## Saccharomyces cerevisiae SNA3 (Protein SNA3) [P14359]

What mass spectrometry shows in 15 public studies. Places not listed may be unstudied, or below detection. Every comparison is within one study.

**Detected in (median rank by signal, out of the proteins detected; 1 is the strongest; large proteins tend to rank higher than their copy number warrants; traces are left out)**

• cultured cells; rank 2100 of 4000 (11 studies, middle half 1700 to 2500)

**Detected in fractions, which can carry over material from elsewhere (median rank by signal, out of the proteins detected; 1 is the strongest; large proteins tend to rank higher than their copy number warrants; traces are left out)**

• cultured cells, 24,000 g pellet; rank 880 of 3400 (1 study)

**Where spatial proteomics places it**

• vacuole; yeast cells

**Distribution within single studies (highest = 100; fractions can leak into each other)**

• fractions of cultured cells: carbonate-washed membranes 100, ER membranes, Rtn1 immunoisolation 38, crude membranes 30, whole 16
• fractions of cultured cells: 24,000 g pellet 100, 6,000 g pellet 89, 12,000 g pellet 85, 1,000 g pellet 40, down to 78,000 g pellet 21

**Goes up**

• tunicamycin (4 h) vs untreated, in rpn4 deletion cells, in wild-type Saccharomyces cerevisiae cells grown in SCD medium: quantified only in rpn4 tunicamycin 4 h (n=4)
• 8 mM DTT (2 h) vs untreated, in whole-cell homogenate of Saccharomyces cerevisiae (strain SSY122) cells grown in SCD medium: 3.7x (n=3)
• vps1 deletion vs wild type, in vacuoles isolated from Saccharomyces cerevisiae cells: 4x (n=3)

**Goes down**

• desiccated and rehydrated soluble fraction vs total lysate, in clarified lysate of Saccharomyces cerevisiae BY4742 cells from log-phase culture: 1.6x (n=3)

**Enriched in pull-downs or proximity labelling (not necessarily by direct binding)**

• Phb2-FLAG pull-down vs untagged wild-type control, LDS elution, in anti-FLAG pull-downs from lysed mitochondria of Saccharomyces cerevisiae: quantified only in Phb2-FLAG (n=3)